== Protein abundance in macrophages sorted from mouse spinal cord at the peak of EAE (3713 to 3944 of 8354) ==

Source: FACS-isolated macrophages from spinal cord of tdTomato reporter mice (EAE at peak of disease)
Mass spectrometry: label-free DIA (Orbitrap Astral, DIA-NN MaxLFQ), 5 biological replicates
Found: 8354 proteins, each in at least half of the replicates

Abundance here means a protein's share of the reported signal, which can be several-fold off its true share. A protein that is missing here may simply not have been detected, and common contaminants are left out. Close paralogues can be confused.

Dual specificity mitogen-activated protein kinase kinase 7 (Map2k7): 15 ppm; Extracellular serine/threonine protein kinase FAM20C (Fam20c): 15 ppm; Partner of Y14 and mago (Pym1): 15 ppm; G/T mismatch-specific thymine DNA glycosylase (Tdg): 15 ppm; Gap junction alpha-1 protein (Gja1): 15 ppm; Procollagen-lysine,2-oxoglutarate 5-dioxygenase 1 (Plod1): 15 ppm; Large ribosomal subunit protein mL41 (Mrpl41): 15 ppm; Exocyst complex component 6 (Exoc6): 15 ppm; Glucosamine 6-phosphate N-acetyltransferase (Gnpnat1): 15 ppm.
1,5-anhydro-D-fructose reductase (Akr1e2): 15 ppm; Telomerase protein component 1 (Tep1): 15 ppm; Ribosomal protein S6 kinase beta-1 (Rps6kb1): 15 ppm; Immunoglobulin-binding protein 1 (Igbp1): 15 ppm; Ferrochelatase, mitochondrial (Fech): 15 ppm; U3 small nucleolar RNA-associated protein 18 homolog (Utp18): 15 ppm; Double-strand break repair protein MRE11 (Mre11): 15 ppm; BRCA1-associated protein (Brap): 14 ppm; Eukaryotic peptide chain release factor GTP-binding subunit ERF3B (Gspt2): 14 ppm.
Coiled-coil domain-containing protein 22 (Ccdc22): 14 ppm; Hydroxysteroid dehydrogenase-like protein 2 (Hsdl2): 14 ppm; Son of sevenless homolog 1 (Sos1): 14 ppm; D-beta-hydroxybutyrate dehydrogenase, mitochondrial (Bdh1): 14 ppm; Transducin beta-like protein 3 (Tbl3): 14 ppm; Transmembrane emp24 domain-containing protein 1 (Tmed1): 14 ppm; Fructose-2,6-bisphosphatase TIGAR (Tigar): 14 ppm; Nucleolar complex protein 2 homolog (Noc2l): 14 ppm; Vacuolar protein sorting-associated protein 33B (Vps33b): 14 ppm.
Toll-interacting protein (Tollip): 14 ppm; Protein NipSnap homolog 3B (Nipsnap3b): 14 ppm; Sodium/calcium exchanger 1 (Slc8a1): 14 ppm; Thymidylate kinase (Dtymk): 14 ppm; Prenylated Rab acceptor protein 1 (Rabac1): 14 ppm; Sialidase-1 (Neu1): 14 ppm; Pre-mRNA 3'-end-processing factor FIP1 (Fip1l1): 14 ppm; Hemopexin (Hpx): 14 ppm; Peptidyl-prolyl cis-trans isomerase NIMA-interacting 4 (Pin4): 14 ppm.
PHD finger protein 6 (Phf6): 14 ppm; RNA-binding protein 34 (Rbm34): 14 ppm; Tripartite motif-containing protein 14 (Trim14): 14 ppm; Zinc finger CCCH domain-containing protein 15 (Zc3h15): 14 ppm; General transcription factor 3C polypeptide 2 (Gtf3c2): 14 ppm; Large ribosomal subunit protein mL45 (Mrpl45): 14 ppm; BUB3-interacting and GLEBS motif-containing protein ZNF207 (Znf207): 14 ppm; Exosome complex component MTR3 (Exosc6): 14 ppm; HEAT repeat-containing protein 5B (Heatr5b): 14 ppm.
Ral GTPase-activating protein subunit alpha-1 (Ralgapa1): 14 ppm; Protein YIPF6 (Yipf6): 14 ppm; N-alpha-acetyltransferase 35, NatC auxiliary subunit (Naa35): 14 ppm; Polyribonucleotide 5'-hydroxyl-kinase Clp1 (Clp1): 14 ppm; Surfeit locus protein 1 (Surf1): 14 ppm; RalA-binding protein 1 (Ralbp1): 14 ppm; Translation initiation factor IF-2, mitochondrial (Mtif2): 14 ppm; LanC-like protein 2 (Lancl2): 14 ppm; Neurofilament medium polypeptide (Nefm): 14 ppm.
NADH dehydrogenase [ubiquinone] iron-sulfur protein 6, mitochondrial (Ndufs6): 14 ppm; Leucine-rich repeat-containing protein 14 (Lrrc14): 14 ppm; Potassium channel subfamily K member 6 (Kcnk6): 14 ppm; E3 ubiquitin-protein ligase UBR2 (Ubr2): 14 ppm; ATP-binding cassette sub-family B member 6 (Abcb6): 14 ppm; GATOR2 complex protein MIOS (Mios): 14 ppm; Ubiquitin conjugation factor E4 A (Ube4a): 14 ppm; Galactocerebrosidase (Galc): 14 ppm; Iron-sulfur cluster assembly factor IBA57, mitochondrial (Iba57): 14 ppm.
Phospholipid scramblase 3 (Plscr3): 14 ppm; Nuclear envelope integral membrane protein 1 (Nemp1): 14 ppm; Galectin-8 (Lgals8): 14 ppm; Asparagine synthetase [glutamine-hydrolyzing] (Asns): 14 ppm; Nucleolar protein 10 (Nol10): 14 ppm; Metal transporter CNNM3 (Cnnm3): 14 ppm; PH-interacting protein (Phip): 14 ppm; Interferon-induced transmembrane protein 2 (Ifitm2): 14 ppm; Phospholipid-transporting ATPase IH (Atp11a): 14 ppm.
F-box/LRR-repeat protein 20 (Fbxl20): 14 ppm; UBX domain-containing protein 6 (Ubxn6): 14 ppm; CTD nuclear envelope phosphatase 1 (Ctdnep1): 14 ppm; Uridine diphosphate glucose pyrophosphatase NUDT14 (Nudt14): 14 ppm; Kinesin-like protein KIF3A (Kif3a): 14 ppm; Protein YIF1A (Yif1a): 14 ppm; Vesicle transport protein SFT2B (Sft2d2): 14 ppm; Eukaryotic elongation factor 2 kinase (Eef2k): 14 ppm; E3 ubiquitin-protein ligase BRE1B (Rnf40): 14 ppm.
Uncharacterized aarF domain-containing protein kinase 5 (Adck5): 14 ppm; Centrosome-associated protein 350 (Cep350): 14 ppm; Zinc finger Ran-binding domain-containing protein 2 (Zranb2): 14 ppm; General transcription factor IIE subunit 1 (Gtf2e1): 14 ppm; E3 ubiquitin-protein ligase RBBP6 (Rbbp6): 14 ppm; Dedicator of cytokinesis protein 4 (Dock4): 14 ppm; Transmembrane reductase CYB561D2 (Cyb561d2): 14 ppm; Geranylgeranyl pyrophosphate synthase (Ggps1): 14 ppm; NudC domain-containing protein 3 (Nudcd3): 14 ppm.
11-beta-hydroxysteroid dehydrogenase 1 (Hsd11b1): 14 ppm; Zinc finger CCCH domain-containing protein 11A (Zc3h11a): 14 ppm; Methylcrotonoyl-CoA carboxylase beta chain, mitochondrial (Mccc2): 14 ppm; Claudin-11 (Cldn11): 14 ppm; NADH dehydrogenase [ubiquinone] flavoprotein 2, mitochondrial (Ndufv2): 14 ppm; Splicing factor, arginine/serine-rich 19 (Scaf1): 14 ppm; Protein S100-B (S100b): 14 ppm; ELMO domain-containing protein 2 (Elmod2): 14 ppm; DNA repair endonuclease XPF (Ercc4): 14 ppm.
Protein THEM6 (Them6): 14 ppm; Aspartate--tRNA ligase, mitochondrial (Dars2): 14 ppm; TRAF-type zinc finger domain-containing protein 1 (Trafd1): 14 ppm; ATP-binding cassette sub-family F member 3 (Abcf3): 14 ppm; Pre-mRNA-processing factor 39 (Prpf39): 14 ppm; Replication factor C subunit 1 (Rfc1): 14 ppm; Myelin expression factor 2 (Myef2): 14 ppm; Exosome complex component RRP40 (Exosc3): 14 ppm; WD repeat-containing protein 70 (Wdr70): 14 ppm.
U8 snoRNA-decapping enzyme (Nudt16): 14 ppm; 5'-AMP-activated protein kinase subunit beta-1 (Prkab1): 14 ppm; Ankyrin-2 (Ank2): 14 ppm; Synaptophysin (Syp): 14 ppm; Leukotriene-B4 omega-hydroxylase 3 (Cyp4f14): 14 ppm; UPF0461 protein C5orf24 homolog (Q80X32): 14 ppm; Mothers against decapentaplegic homolog 4 (Smad4): 14 ppm; General transcription factor IIF subunit 2 (Gtf2f2): 14 ppm; XIAP-associated factor 1 (Xaf1): 14 ppm.
DIS3-like exonuclease 2 (Dis3l2): 14 ppm; Negative elongation factor A (Nelfa): 14 ppm; 3-hydroxyanthranilate 3,4-dioxygenase (Haao): 14 ppm; Gamma-enolase (Eno2): 13 ppm; Cytosolic Fe-S cluster assembly factor NUBP2 (Nubp2): 13 ppm; Protein O-GlcNAcase (Oga): 13 ppm; Exosome complex component RRP46 (Exosc5): 13 ppm; Regulatory-associated protein of mTOR (Rptor): 13 ppm; WAS/WASL-interacting protein family member 1 (Wipf1): 13 ppm.
Prostaglandin reductase-3 (Ptgr3): 13 ppm; Heat shock 70 kDa protein 1-like (Hspa1l): 13 ppm; Transmembrane and coiled-coil domain-containing protein 6 (Tmco6): 13 ppm; Ribonuclease P protein subunit p40 (Rpp40): 13 ppm; Ubiquitin domain-containing protein UBFD1 (Ubfd1): 13 ppm; Ninein (Nin): 13 ppm; Trafficking protein particle complex subunit 2 (Trappc2): 13 ppm; 3-ketodihydrosphingosine reductase (Kdsr): 13 ppm; Death domain-containing protein CRADD (Cradd): 13 ppm.
SWI/SNF-related matrix-associated actin-dependent regulator of chromatin subfamily D member 1 (Smarcd1): 13 ppm; Branched-chain alpha-ketoacid dehydrogenase kinase (Bckdk): 13 ppm; Chromodomain-helicase-DNA-binding protein 1 (Chd1): 13 ppm; HIG1 domain family member 1A, mitochondrial (Higd1a): 13 ppm, found in 4 of 5; Ribonuclease T2-A (Rnaset2a/Rnaset2b): 13 ppm; Zinc finger protein 592 (Znf592): 13 ppm; B-cell lymphoma/leukemia 10 (Bcl10): 13 ppm; High mobility group protein B3 (Hmgb3): 13 ppm; Drebrin (Dbn1): 13 ppm.
Histone-arginine methyltransferase CARM1 (Carm1): 13 ppm; Peroxisomal carnitine O-octanoyltransferase (Crot): 13 ppm; Heparan sulfate 2-O-sulfotransferase 1 (Hs2st1): 13 ppm; Epoxide hydrolase 1 (Ephx1): 13 ppm; Electrogenic sodium bicarbonate cotransporter 1 (Slc4a4): 13 ppm; KIF-binding protein (Kifbp): 13 ppm; Splicing regulatory glutamine/lysine-rich protein 1 (Srek1): 13 ppm; 1-acyl-sn-glycerol-3-phosphate acyltransferase beta (Agpat2): 13 ppm; Structural maintenance of chromosomes protein 5 (Smc5): 13 ppm.
Histone H2B type 1-M (H2bc14): 13 ppm; Transcription factor EB (Tfeb): 13 ppm; Inner nuclear membrane protein Man1 (Lemd3): 13 ppm; SPRY domain-containing protein 7 (Spryd7): 13 ppm; Small ribosomal subunit protein mS34 (Mrps34): 13 ppm; Citramalyl-CoA lyase, mitochondrial (Clybl): 13 ppm; ADP-ribose pyrophosphatase, mitochondrial (Nudt9): 13 ppm; Cytosolic arginine sensor for mTORC1 subunit 2 (Castor2): 13 ppm; DnaJ homolog subfamily A member 3, mitochondrial (Dnaja3): 13 ppm.
Mitogen-activated protein kinase kinase kinase 3 (Map3k3): 13 ppm; Mitogen-activated protein kinase kinase kinase 5 (Map3k5): 13 ppm; WD repeat-containing protein 48 (Wdr48): 13 ppm; Spliceosome-associated protein CWC15 homolog (Cwc15): 13 ppm; B-cell CLL/lymphoma 7 protein family member C (Bcl7c): 13 ppm; Formin-binding protein 4 (Fnbp4): 13 ppm; High mobility group nucleosome-binding domain-containing protein 5 (Hmgn5): 13 ppm; Large ribosomal subunit protein uL4m (Mrpl4): 13 ppm; Transmembrane protein 209 (Tmem209): 13 ppm.
Small ribosomal subunit protein mS29 (Dap3): 13 ppm; Protein FAM3A (Fam3a): 13 ppm; UDP-N-acetylglucosamine transferase subunit ALG13 (Alg13): 13 ppm, found in 4 of 5; AT-rich interactive domain-containing protein 4A (Arid4a): 13 ppm; Long-chain-fatty-acid--CoA ligase 6 (Acsl6): 13 ppm; Dual specificity tyrosine-phosphorylation-regulated kinase 1A (Dyrk1a): 13 ppm; Mannosyl-oligosaccharide 1,2-alpha-mannosidase IB (Man1a2): 13 ppm; CCR4-NOT transcription complex subunit 10 (Cnot10): 13 ppm; Large ribosomal subunit protein uL3m (Mrpl3): 13 ppm.
Tetratricopeptide repeat protein 5 (Ttc5): 13 ppm; Ribosome biogenesis regulatory protein homolog (Rrs1): 13 ppm; Prefoldin subunit 3 (Vbp1): 13 ppm; Ribulose-phosphate 3-epimerase (Rpe): 13 ppm, found in 4 of 5; Dymeclin (Dym): 13 ppm; EKC/KEOPS complex subunit Lage3 (Lage3): 13 ppm; DBIRD complex subunit ZNF326 (Znf326): 13 ppm; Endophilin-A2 (Sh3gl1): 13 ppm; Glucosamine-6-phosphate deaminase 2 (Gnpda2): 13 ppm.
Ubiquitin/ISG15-conjugating enzyme E2 L6 (Ube2l6): 13 ppm; SURP and G-patch domain-containing protein 1 (Sugp1): 13 ppm; Acetyl-CoA carboxylase 2 (Acacb): 13 ppm, found in 4 of 5; Beclin-1 (Becn1): 13 ppm; Rho guanine nucleotide exchange factor 40 (Arhgef40): 13 ppm; Neural cell adhesion molecule 1 (Ncam1): 13 ppm; Nuclear transcription factor Y subunit gamma (Nfyc): 13 ppm; Mediator of RNA polymerase II transcription subunit 16 (Med16): 13 ppm; Exportin-5 (Xpo5): 13 ppm.
Sphingomyelin phosphodiesterase (Smpd1): 13 ppm; RNA 3'-terminal phosphate cyclase-like protein (Rcl1): 13 ppm; Receptor-type tyrosine-protein phosphatase alpha (Ptpra): 13 ppm; Mediator of RNA polymerase II transcription subunit 11 (Med11): 13 ppm; Influenza virus NS1A-binding protein homolog (Ivns1abp): 13 ppm; WD repeat-containing protein 46 (Wdr46): 13 ppm; m-AAA protease-interacting protein 1, mitochondrial (Maip1): 13 ppm; CAP-Gly domain-containing linker protein 2 (Clip2): 13 ppm; Acidic fibroblast growth factor intracellular-binding protein (Fibp): 13 ppm.
Oxidoreductase NAD-binding domain-containing protein 1 (Oxnad1): 13 ppm; Peregrin (Brpf1): 13 ppm; Bcl-2-related protein A1 (Bcl2a1): 13 ppm; tRNA (guanine(10)-N(2))-methyltransferase TRMT11 (Trmt11): 13 ppm; Coiled-coil domain-containing protein 127 (Ccdc127): 13 ppm; Upstream-binding protein 1 (Ubp1): 13 ppm; E3 ubiquitin-protein ligase AMFR (Amfr): 13 ppm; MAP kinase-activating death domain protein (Madd): 13 ppm; Upstream stimulatory factor 2 (Usf2): 13 ppm.
Signal transducing adapter molecule 2 (Stam2): 13 ppm; Nuclear pore complex protein Nup50 (Nup50): 13 ppm; Mitochondrial chaperone BCS1 (Bcs1l): 13 ppm; Large ribosomal subunit protein uL24m (Mrpl24): 13 ppm; Mitochondrial antiviral-signaling protein (Mavs): 13 ppm; Sialoadhesin (Siglec1): 13 ppm; Mitochondrial potassium channel (Ccdc51): 13 ppm; Adenylate cyclase type 7 (Adcy7): 13 ppm; A-kinase anchor protein 9 (Akap9): 13 ppm.
Ankycorbin (Rai14): 13 ppm; Kinesin-like protein KIF21B (Kif21b): 13 ppm; Large ribosomal subunit protein uL22m (Mrpl22): 13 ppm; ATP-dependent RNA helicase DDX55 (Ddx55): 13 ppm; Lysine-specific demethylase 5C (Kdm5c): 13 ppm; DNA primase small subunit (Prim1): 13 ppm; ATP-dependent RNA helicase DHX33 (Dhx33): 13 ppm.